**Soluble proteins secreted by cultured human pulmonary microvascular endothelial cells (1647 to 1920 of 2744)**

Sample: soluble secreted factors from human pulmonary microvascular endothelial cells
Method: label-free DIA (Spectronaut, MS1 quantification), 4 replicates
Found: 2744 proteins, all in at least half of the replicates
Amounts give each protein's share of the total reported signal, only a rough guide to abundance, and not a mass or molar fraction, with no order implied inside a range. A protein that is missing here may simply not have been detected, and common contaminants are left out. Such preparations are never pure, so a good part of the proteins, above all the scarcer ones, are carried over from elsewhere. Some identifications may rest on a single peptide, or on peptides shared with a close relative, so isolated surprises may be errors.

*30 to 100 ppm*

| Symbol | Annotated in |
| --- | --- |
| AASDHPPT | cytoplasm and cytosol |
| ACAA2 | mitochondrion |
| ACHE | synapse and secreted |
| ACOT13 | cytoplasm and cytosol |
| ADAM9 | cell membrane and secreted |
| ADAMTS12 | secreted and extracellular space |
| AIDA |  |
| AIFM1 | mitochondrion and cytoplasm |
| ANTXR1 | cell membrane and cell projection |
| AP3M1 | Golgi and cytoplasmic vesicle membrane |
| ARMT1 |  |
| ARSB | lysosome and cell surface |
| ATP1A1 | cell membrane and basolateral cell membrane |
| ATP6AP1 | endoplasmic reticulum and cytoplasmic vesicle |
| ATXN10 | cytoplasm and perinuclear region |
| BCAT1 | cytoplasm |
| BRIX1 | nucleus and nucleolus |
| CA8 |  |
| CALD1 | cytoplasm and cytoskeleton |
| CAPG | nucleus and cytoplasm |
| CAPRIN1 | cytoplasm and cytoplasmic ribonucleoprotein granule |
| CARM1 | nucleus and cytoplasm |
| CBR3 | cytoplasm |
| CCDC6 | cytoplasm and cytoskeleton |
| CD2AP | cytoplasm and cytoskeleton |
| CD59 | cell membrane and secreted |
| CDH13 | cell membrane and cytoplasm |
| CDK7 | nucleus and cytoplasm |
| CHMP2A | late endosome membrane and nucleus |
| CHPF | Golgi and cytoplasm |
| CHST3 | Golgi |
| CNBP | nucleus and cytoplasm |
| CNDP2 | cytoplasm |
| CNTNAP3B/CNTNAP3 | membrane |
| COPE | cytoplasm and Golgi |
| COPS7B | cytoplasm and nucleus |
| CSRP1 | nucleus |
| CSTF1 | nucleus |
| CTSC | lysosome |
| CXADR | cell membrane and basolateral cell membrane |
| CYFIP2 | cytoplasm and nucleus |
| DAZAP1 | cytoplasm and nucleus |
| DCTN4 | cytoplasm and cytoskeleton |
| DDX3X | cell membrane and nucleus |
| DECR1 | mitochondrion |
| DHPS |  |
| DNAJA2 | membrane |
| DNER | cell membrane |
| DYNC1LI2 | cytoplasm and cytoskeleton |
| ECHS1 | mitochondrion |
| EHD1 | recycling endosome membrane and early endosome membrane |
| EIF2B4 | cytoplasm and cytosol |
| EIF3G | cytoplasm and nucleus |
| EIF5B | cytoplasm |
| ELAVL1 | cytoplasm and nucleus |
| ETFB | mitochondrion |
| EXOSC4 | cytoplasm and nucleus |
| FAP | cell surface and cell membrane |
| FBL | nucleus and nucleolus |
| FBLN7 | secreted and extracellular space |
| FBN2 | secreted and extracellular space |
| FBXO2 | cytoplasm and microsome membrane |
| FBXO22 | cytoplasm and nucleus |
| FHL1 | cytoplasm and nucleus |
| FKBP9 | endoplasmic reticulum |
| FOLH1/FOLH1B | cell membrane and cytoplasm |
| FRAS1 | cell membrane |
| FUS | nucleus |
| GABARAPL2 | cytoplasmic vesicle and autophagosome |
| GALNS | lysosome |
| GALNT10 | Golgi |
| GAR1 | nucleus and nucleolus |
| GFPT1 |  |
| GFUS |  |
| GINS3 | nucleus and chromosome |
| GINS4 | nucleus and chromosome |
| GNAI2 | cytoplasm and cytoskeleton |
| GSK3B | cytoplasm and nucleus |
| H6PD | endoplasmic reticulum |
| HDAC1 | nucleus |
| HDGFL2 | nucleus and cytoplasm |
| HMGN1 | nucleus and cytoplasm |
| HNRNPUL1 | nucleus |
| HPD | cytoplasm and endoplasmic reticulum |
| IARS2 | mitochondrion |
| ICAM1 | membrane |
| IDH3A | mitochondrion |
| IFI16 | nucleus and cytoplasm |
| IGFALS | secreted and extracellular space |
| IMPA1 | cytoplasm |
| IMPDH2 | cytoplasm and nucleus |
| KIAA0319L | cytoplasmic granule membrane and Golgi |
| KIF2A | cytoplasm and cytoskeleton |
| LIMS1 | cell junction and focal adhesion |
| MARCKSL1 | cytoplasm and cytoskeleton |
| MARS1 | cytoplasm and cytosol |
| MCM3 | nucleus and chromosome |
| MCMBP | nucleus |
| MEGF6 | secreted |
| MEGF8 | membrane |
| MME | cell membrane |
| MMP14 | cell membrane and melanosome |
| MYADM | membrane |
| MYBBP1A | cytoplasm and nucleus |
| NAPRT | cytoplasm and cytosol |
| NHP2 | nucleus and nucleolus |
| NID2 | secreted and extracellular space |
| NMT2 | cytoplasm and membrane |
| NPEPL1 |  |
| NPLOC4 | cytoplasm and cytosol |
| OAS3 | cytoplasm and nucleus |
| OGFOD1 | cytoplasm and nucleus |
| OLFML3 | secreted |
| OSBPL9 | late endosome membrane and Golgi |
| PACS1 | Golgi |
| PACSIN3 | cytoplasm and cell membrane |
| PAFAH1B3 | cytoplasm |
| PARVA | cell junction and focal adhesion |
| PCYT2 |  |
| PHF24 |  |
| PLCG1 | cell projection and lamellipodium |
| PLP1 | cell membrane and myelin membrane |
| PMPCB | mitochondrion |
| POFUT1 | endoplasmic reticulum |
| POU6F2 | nucleus |
| PPME1 |  |
| PREPL | cytoplasm and cytosol |
| PRPF4 | nucleus |
| PSMD10 | cytoplasm and nucleus |
| PSPC1 | nucleus and nucleolus |
| PTPRJ | cell membrane and cell projection |
| PVR | cell membrane and secreted |
| PYCR3 | cytoplasm |
| RAB14 | recycling endosome and early endosome membrane |
| RAB2A | endoplasmic reticulum and melanosome |
| RABGAP1 | cytoplasm and cytosol |
| RAD23A | nucleus |
| RAD23B | nucleus and cytoplasm |
| RALY | nucleus |
| RBKS | cytoplasm and nucleus |
| RELA | nucleus and cytoplasm |
| RMDN1 | cytoplasm and cytoskeleton |
| RNASE4 | secreted |
| RPL17 | cytoplasm |
| RPL24 | cytoplasm |
| RPL36 | cytoplasm and cytosol |
| RPL7A | cytoplasm |
| RPL8 | cytoplasm |
| RPL9 | cytoplasm |
| RPS21 | cytoplasm and cytosol |
| RPS5 | cytoplasm and nucleus |
| RSL1D1 | nucleus and nucleolus |
| S100A4 | secreted and nucleus |
| SEMA4D | cell membrane |
| SERBP1 | cytoplasm and nucleus |
| SF3A2 | nucleus |
| SF3B2 | nucleus |
| SF3B6 | nucleus |
| SGSH | lysosome |
| SGTA | cytoplasm and nucleus |
| SH3BGRL3 | cytoplasm and cytosol |
| SIAE | lysosome and cytoplasm |
| SLC44A1 | cell membrane and mitochondrion |
| SLC44A2 | cell membrane and mitochondrion |
| SMARCA5 | nucleus and chromosome |
| SMARCC2 | nucleus |
| SMC3 | nucleus and chromosome |
| SMC4 | nucleus and cytoplasm |
| SNCB | cytoplasm |
| SNRNP40 | nucleus |
| SNX12 | membrane |
| SPIN1 | nucleus and nucleolus |
| SRP68 | cytoplasm and nucleus |
| SRSF7 | nucleus and cytoplasm |
| SRY | nucleus and cytoplasm |
| ST3GAL1 | Golgi and secreted |
| SYMPK | cytoplasm and cytoskeleton |
| SYN1 | synapse and Golgi |
| SYNGR3 | cytoplasmic vesicle and secretory vesicle |
| TBC1D15 | cytoplasm |
| TGFBR3 | cell membrane and secreted |
| TGM2 | cytoplasm and cytosol |
| TIE1 | cell membrane |
| TJP1 | cell membrane and cell junction |
| TOR1B | endoplasmic reticulum and nucleus |
| TP53I3 |  |
| TRIM2 | cytoplasm |
| TRIM28 | nucleus |
| TRNT1 | mitochondrion and cytoplasm |
| TSPAN6 | membrane |
| TUBB4A | cytoplasm and cytoskeleton |
| TUFM | mitochondrion |
| TXNDC16 | secreted and endoplasmic reticulum |
| U2SURP | nucleus |
| UBE3A | cytoplasm and nucleus |
| UBE4A | cytoplasm |
| USP15 | cytoplasm and nucleus |
| VPS26B | cytoplasm and membrane |
| WDR26 | cytoplasm and nucleus |
| XDH | cytoplasm and peroxisome |
| ZER1 |  |
| ZNF382 | nucleus |
| ZRANB2 | nucleus |

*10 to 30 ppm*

| Gene name | Annotated in |
| --- | --- |
| A4GALT | Golgi |
| ACP1 | cytoplasm |
| ACY1 | cytoplasm |
| ADA | cell membrane and cell junction |
| AK3 | mitochondrion |
| AKR7A2 | mitochondrion and Golgi |
| ATG3 | cytoplasm |
| ATG7 | cytoplasm and preautophagosomal structure |
| BCCIP | nucleus and cytoplasm |
| CBX5 | nucleus and chromosome |
| CHAF1B | nucleus and cytoplasm |
| CHM | cytoplasm and cytosol |
| CLTA | cytoplasmic vesicle membrane and membrane |
| CPSF1 | nucleus and nucleoplasm |
| CUTA |  |
| DAPK1 | cytoplasm and cytoskeleton |
| DLG3 |  |
| DNAJC3 | endoplasmic reticulum |
| DPP7 | lysosome and cytoplasmic vesicle |
| EEF1E1 | cytoplasm and cytosol |
| EHD2 | cell membrane and membrane |
| ELP2 | cytoplasm and nucleus |
| FGF12/FGF14 | nucleus |
| FKBP5 | cytoplasm and nucleus |
| FTL | cytoplasmic vesicle and autophagosome |
| GALK2 |  |
| GDF11 | secreted |
| GPD1L | cytoplasm |
| HEG1 | cell membrane and cell junction |
| HGS | cytoplasm and early endosome membrane |
| HMOX2 | microsome membrane and endoplasmic reticulum |
| HSPB1 | cytoplasm and nucleus |
| ICOSLG | cell membrane |
| IFI35 | cytoplasm and nucleus |
| INTS13 | nucleus and cytoplasm |
| ISCU | mitochondrion and cytoplasm |
| ITGA5 | cell membrane and cell junction |
| KDM1A | nucleus and chromosome |
| LRRC40 |  |
| NELFB | nucleus |
| NT5E | cell membrane |
| P4HA1 | endoplasmic reticulum |
| PDGFD | secreted |
| PFDN5 | nucleus and cytoplasm |
| PITHD1 | cytoplasm |
| POLE3 | nucleus |
| POLR2H | nucleus and nucleolus |
| PPM1F |  |
| PRPSAP2 |  |
| RHEB | endomembrane system and lysosome |
| RMDN3 | mitochondrion and cytoplasm |
| RPA3 | nucleus |
| RPL23 | cytoplasm |
| SCFD1 | cytoplasm and endoplasmic reticulum |
| SEC24A | cytoplasmic vesicle and copii-coated vesicle membrane |
| SH3GL2 | cytoplasm and membrane |
| SHTN1 | perikaryon and cell projection |
| SKIC8 | nucleus and cytoplasm |
| SRSF4 | nucleus |
| SRSF6 | nucleus |
| STXBP2 |  |
| SUCLG1 | mitochondrion |
| SYN2 | synapse |
| TBCA | cytoplasm and cytoskeleton |
| TBCD | cell junction and tight junction |
| TCEA1 | nucleus |
| TMOD2 | cytoplasm and cytoskeleton |
| TXLNA |  |
| UBA6 |  |
| UBFD1 |  |
| VAMP7 | cytoplasmic vesicle and secretory vesicle membrane |